Title: Mus musculus Hars1 Histidine--tRNA ligase, cytoplasmic (entries 1 to 212 of 425)

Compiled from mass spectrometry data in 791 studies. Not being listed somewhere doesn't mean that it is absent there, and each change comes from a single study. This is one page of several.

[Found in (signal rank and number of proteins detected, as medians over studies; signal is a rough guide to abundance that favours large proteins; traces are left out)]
* blood myeloid cells — rank 65 of 6000 (1 study)
* peripheral nerve — rank 73 of 2900 (1 study)
* reticulocytes — rank 70 of 2000 (1 study)
* lung adenocarcinoma cells — rank 270 of 5500 (1 study)
* lymph node T cells — rank 340 of 7000 (1 study)
* N9 microglia — rank 350 of 6300 (1 study)
* NSC-34 cells — rank 360 of 6300 (1 study)
* CGR8 cells — rank 390 of 6000 (1 study)
* RAW264.7 cells (Mus musculus with Streptococcus suis) — rank 280 of 2800 (1 study)
* neuroblastoma tumor — rank 490 of 8200 (2 studies, 450 to 530)
* neocortex — rank 400 of 5100 (1 study)
* skin fibroblasts — rank 410 of 5400 (1 study)
* spermatocytes — rank 490 of 7000 (1 study)
* pancreatic epithelial cells — rank 430 of 5400 (1 study)
* tenocytes — rank 490 of 6200 (1 study)
* activated splenocytes — rank 450 of 5000 (1 study)
* spermatogonia — rank 490 of 5900 (2 studies, 430 to 540)
* iKras PDAC cells — rank 450 of 5100 (1 study)
* lens fiber cells — rank 310 of 2300 (1 study)
* late 2-cell embryo — rank 470 of 5200 (2 studies, 370 to 570)
* LLC cells — rank 490 of 5500 (1 study)
* hippocampal slice culture — rank 280 of 1800 (1 study)
* pancreas — rank 420 of 4000 (4 studies, 170 to 480)
* embryonic cerebral cortex — rank 530 of 6200 (2 studies, 460 to 600)
* B16 cells — rank 510 of 5600 (1 study)
* Th17 cells — rank 460 of 4600 (2 studies, 400 to 520)
* cortical cultures (Mus musculus with Human alphaherpesvirus 1) — rank 440 of 4100 (1 study)
* cytotoxic T cells — rank 560 of 6600 (5 studies, 520 to 610)
* late 1-cell embryo — rank 500 of 5200 (2 studies, 400 to 610)
* LM3 cells — rank 530 of 5800 (1 study)
* BMA3.1A7 cells — rank 540 of 5500 (1 study)
* thymus — rank 640 of 7800 (3 studies, 620 to 980)
* immortalized macrophages — rank 420 of 3400 (2 studies, 260 to 590)
* Th2 cells — rank 610 of 7200 (2 studies, 500 to 720)
* Hepa 1-6 cells — rank 640 of 7800 (1 study)
* cortical GFP-negative cells — rank 500 of 4700 (1 study)
* spinal cord neural stem cells — rank 540 of 5400 (1 study)
* embryo — rank 550 of 5400 (2 studies, 470 to 630)
* C2C12 cells — rank 590 of 6100 (2 studies, 540 to 630)
* RAW264.7 cells — rank 540 of 5100 (4 studies, 400 to 550)
* round spermatids — rank 600 of 6100 (2 studies, 430 to 770)
* activated B cells — rank 680 of 7800 (2 studies, 650 to 700)
* BV-2 cells — rank 600 of 6000 (5 studies, 530 to 940)
* MII oocytes — rank 560 of 5200 (3 studies, 460 to 590)
* spleen — rank 630 of 6600 (11 studies, middle half 590 to 760)
* B16-F10 cells — rank 670 of 7400 (1 study)
* dorsal root ganglion — rank 630 of 6600 (2 studies, 380 to 890)
* mini-oocytes — rank 610 of 6000 (1 study)
* forearm bone — rank 630 of 6400 (1 study)
* cortical cultures — rank 530 of 4200 (1 study)
* marginal zone B cells — rank 570 of 4900 (1 study)
* splenic marginal zone B cells — rank 570 of 4900 (1 study)
* MutuDC cells — rank 660 of 6400 (1 study)
* Paneth cells — rank 560 of 4600 (1 study)
* CD8+ T cells — rank 670 of 6500 (15 studies, middle half 550 to 820)
* liver sinusoidal endothelial cells — rank 670 of 6500 (1 study)
* Paneth cells (Mus musculus with Salmonella enterica) — rank 560 of 4600 (1 study)
* NIH-3T3 cells — rank 550 of 4300 (9 studies, middle half 530 to 960)
* blood progenitor cells — rank 770 of 8300 (1 study)
* Ba/F3 cells — rank 600 of 4900 (3 studies, 450 to 700)
* pelvis — rank 680 of 6100 (1 study)
* T-cell blasts — rank 560 of 4100 (1 study)
* spinal cord macrophages — rank 800 of 8400 (1 study)
* CD4+ T cells — rank 680 of 6100 (9 studies, middle half 670 to 710)
* CLU177 cells — rank 560 of 4100 (1 study)
* MEF cells — rank 630 of 5100 (1 study)
* head — rank 680 of 5800 (1 study)
* naive CD4+ T cells — rank 530 of 3500 (4 studies, 340 to 620)
* 3T3-L1 adipocytes — rank 490 of 3000 (1 study)
* AML12 cells — rank 550 of 3700 (1 study)
* spleen T cells — rank 530 of 3300 (1 study)
* pluripotent stem cells — rank 770 of 7000 (1 study)
* mast cells — rank 760 of 6600 (1 study)
* cultured hippocampal neurons — rank 630 of 4400 (1 study)
* calvaria — rank 640 of 4600 (1 study)
* preCFU-E bone marrow progenitors — rank 630 of 4400 (1 study)
* embryo head — rank 820 of 7400 (1 study)
* cortical astrocytes — rank 590 of 3900 (2 studies, 380 to 800)
* NCU10K cells — rank 570 of 3600 (1 study)
* monocytic MDSCs — rank 420 of 1900 (1 study)
* gastruloids — rank 690 of 5000 (1 study)
* MPC3 cells — rank 490 of 2500 (1 study)
* paw skin — rank 820 of 6900 (2 studies, 710 to 920)
* abscess interface (Mus musculus with Staphylococcus aureus) — rank 460 of 2200 (1 study)
* embryonic fibroblasts — rank 690 of 4800 (26 studies, middle half 520 to 940)
* diaphragm — rank 780 of 6100 (1 study)
* pericytes — rank 710 of 5000 (1 study)
* natural killer cells — rank 680 of 4600 (2 studies, 630 to 720)
* bone marrow pro/pre-B cells — rank 650 of 4200 (1 study)
* sciatic nerve — rank 680 of 4500 (5 studies, 68 to 960)
* nucleus pulposus — rank 660 of 4300 (1 study)
* thalamus — rank 730 of 5200 (2 studies, 540 to 910)
* B cells — rank 790 of 6000 (3 studies, 680 to 860)
* spleen B cells — rank 780 of 5900 (2 studies, 690 to 880)
* submandibular gland — rank 630 of 3900 (1 study)
* midbrain — rank 740 of 5100 (1 study)
* activated CD4+ T cells — rank 710 of 4600 (2 studies, 550 to 860)
* dorsal root ganglion macrophages — rank 450 of 1900 (1 study)
* tail tendon — rank 510 of 2300 (1 study)
* oocytes — rank 560 of 2800 (6 studies, 240 to 1100)
* Pfa1 cells — rank 670 of 4100 (1 study)
* KPK cells — rank 640 of 3700 (1 study)
* primary neurons — rank 750 of 5000 (2 studies, 510 to 1000)
* colon (Mus musculus with Citrobacter rodentium) — rank 730 of 4700 (1 study)
* bone marrow — rank 550 of 2600 (5 studies, 480 to 980)
* skeletal muscle endothelial cells — rank 310 of 810 (1 study)
* Hoxb8-derived macrophages — rank 780 of 5100 (2 studies, 520 to 1000)
* C2C12 myoblasts — rank 450 of 1700 (1 study)
* preosteoclasts — rank 820 of 5600 (1 study)
* fibroblasts — rank 880 of 6400 (2 studies, 470 to 1300)
* granulosa cells — rank 620 of 3200 (1 study)
* blastocyst — rank 710 of 4200 (5 studies, 590 to 990)
* preMegE bone marrow progenitors — rank 720 of 4200 (1 study)
* neural progenitor cells — rank 540 of 2400 (3 studies, 530 to 760)
* T cells — rank 790 of 5100 (4 studies, 510 to 980)
* femur — rank 680 of 3700 (2 studies, 560 to 800)
* naive CD8+ T cells — rank 770 of 4700 (2 studies, 710 to 830)
* germinal vesicle oocytes — rank 690 of 3800 (2 studies, 540 to 830)
* retinal progenitor cells — rank 780 of 4700 (1 study)
* frontal cortex — rank 830 of 5400 (2 studies, 640 to 1000)
* embryonic stem cells — rank 800 of 5000 (25 studies, middle half 680 to 950)
* morula — rank 560 of 2400 (4 studies, 430 to 610)
* IMG microglial cells — rank 1000 of 7700 (2 studies, 980 to 1000)
* lung fibroblasts — rank 960 of 7100 (1 study)
* kidney abscess (Mus musculus with Staphylococcus aureus) — rank 520 of 2100 (1 study)
* mIMCD-3 cells — rank 820 of 5100 (2 studies, 660 to 980)
* lung neutrophils — rank 730 of 4000 (2 studies, 680 to 770)
* large intestine — rank 980 of 7300 (1 study)
* Neuro-2a cells — rank 840 of 5200 (2 studies, 820 to 860)
* J774A.1 cells — rank 900 of 5900 (1 study)
* circle of Willis — rank 740 of 4000 (1 study)
* 8-cell embryo — rank 510 of 1900 (4 studies, 370 to 590)
* Hoxb8 progenitor cells — rank 810 of 4800 (1 study)
* prefrontal cortex — rank 890 of 5600 (4 studies, 590 to 1700)
* lens — rank 660 of 3100 (2 studies, 640 to 680)
* alveolar type 2 cells — rank 720 of 3700 (1 study)
* ventral mesencephalon — rank 460 of 1500 (1 study)
* lung tumor — rank 840 of 5000 (2 studies, 770 to 920)
* CT26 cells — rank 550 of 2100 (1 study)
* intestine — rank 930 of 6000 (4 studies, 380 to 2500)
* leukemia stem cells — rank 930 of 6100 (2 studies, 680 to 1200)
* reprogrammed hepatocytes — rank 740 of 3800 (1 study)
* lung tumor-derived cells — rank 520 of 1800 (1 study)
* visceral adipose tissue — rank 970 of 6300 (2 studies, 700 to 1200)
* microglia — rank 910 of 5600 (10 studies, middle half 830 to 1000)
* induced regulatory T cells — rank 750 of 3800 (1 study)
* ovary — rank 1000 of 6900 (2 studies, 900 to 1100)
* glomeruli — rank 1200 of 9700 (1 study)
* cortical neurons — rank 880 of 5100 (8 studies, middle half 830 to 1100)
* saliva — rank 650 of 2700 (1 study)
* gonadal adipose tissue — rank 1000 of 6400 (1 study)
* 4-cell embryo — rank 520 of 1700 (4 studies, 350 to 570)
* small cell lung cancer cells — rank 950 of 5700 (1 study)
* cortical thymic epithelial cells — rank 680 of 2900 (1 study)
* cultured microglia — rank 1100 of 7000 (1 study)
* cardiac outflow tract — rank 1000 of 6200 (1 study)
* full-grown oocytes — rank 720 of 3200 (2 studies, 690 to 740)
* small intestine — rank 980 of 6000 (2 studies, 850 to 1100)
* TtT/GF cells — rank 560 of 2000 (1 study)
* cortico-hippocampal neurons — rank 790 of 3800 (1 study)
* pre-B cells — rank 710 of 3000 (2 studies, 620 to 790)
* skeletal muscle — rank 780 of 3600 (13 studies, middle half 660 to 1000)
* stomach — rank 1100 of 7700 (3 studies, 840 to 1400)
* back skin — rank 780 of 3600 (1 study)
* activated T cells — rank 620 of 2300 (1 study)
* bone marrow inflammatory monocytes — rank 1100 of 6700 (1 study)
* bone marrow neutrophils — rank 830 of 4000 (3 studies, 810 to 950)
* hepatoma cells — rank 1200 of 8600 (1 study)
* spinal cord — rank 750 of 3300 (6 studies, 510 to 930)
* medial forebrain bundle — rank 510 of 1500 (1 study)
* muscle satellite cells — rank 680 of 2700 (1 study)
* aorta — rank 840 of 4000 (4 studies, 220 to 1100)
* adipose tissue — rank 1100 of 6500 (1 study)
* right atrium — rank 990 of 5500 (2 studies, 920 to 1100)
* muscle stem cells — rank 1000 of 5900 (2 studies, 870 to 1200)
* thoracic aorta — rank 1200 of 7900 (1 study)
* heart left ventricle — rank 920 of 4600 (4 studies, 700 to 1100)
* neural stem cells — rank 810 of 3600 (4 studies, 480 to 1200)
* bone marrow-derived macrophages — rank 810 of 3600 (13 studies, middle half 700 to 1100)
* AML cells — rank 1000 of 5600 (1 study)
* peritoneal mast cells — rank 940 of 4700 (1 study)
* bEnd.3 cells — rank 1000 of 5300 (2 studies, 900 to 1100)
* colonic mucus — rank 530 of 1500 (1 study)
* kidney glomerulus — rank 1300 of 8800 (1 study)
* 2-cell embryo — rank 590 of 1800 (2 studies, 570 to 610)
* muscle-tendon junction — rank 800 of 3400 (1 study)
* osteoclasts — rank 810 of 3400 (1 study)
* jejunum — rank 930 of 4500 (4 studies, 550 to 1300)
* macrophages — rank 1000 of 5500 (2 studies, 930 to 1100)
* cardiomyocytes — rank 870 of 3900 (2 studies, 590 to 1200)
* subcutaneous adipose tissue — rank 1100 of 6200 (2 studies, 780 to 1400)
* testis — rank 1100 of 5900 (7 studies, 210 to 1500)
* left atrium — rank 1000 of 5300 (2 studies)
* E0771 cells — rank 1100 of 6000 (1 study)
* colon — rank 830 of 3300 (12 studies, middle half 790 to 1000)
* blood basophils — rank 870 of 3700 (1 study)
* neural retina — rank 1100 of 6200 (2 studies, 1000 to 1300)
* ileum — rank 890 of 3800 (2 studies, 640 to 1100)
* epididymal white adipose tissue — rank 990 of 4600 (4 studies, 760 to 1200)
* corpus callosum — rank 1000 of 5100 (2 studies, 730 to 1400)
* ventral tegmental area — rank 830 of 3200 (1 study)
* pancreatic cancer organoids — rank 1000 of 5100 (1 study)
* forebrain excitatory neurons — rank 1000 of 4700 (1 study)
* peritoneal exudate cells — rank 1000 of 4700 (1 study)
* cancer-associated fibroblasts — rank 1100 of 5500 (1 study)
* fetal liver HSPCs — rank 910 of 3800 (1 study)
* 1-cell embryo — rank 670 of 2000 (2 studies, 620 to 710)
* inhibitory forebrain neurons — rank 920 of 3800 (1 study)
* brain — rank 1100 of 5000 (38 studies, middle half 870 to 1300)
* Y1 cells — rank 870 of 3400 (1 study)
* pancreatic islets — rank 1100 of 5700 (6 studies, 780 to 1700)
* muscle — rank 890 of 3500 (1 study)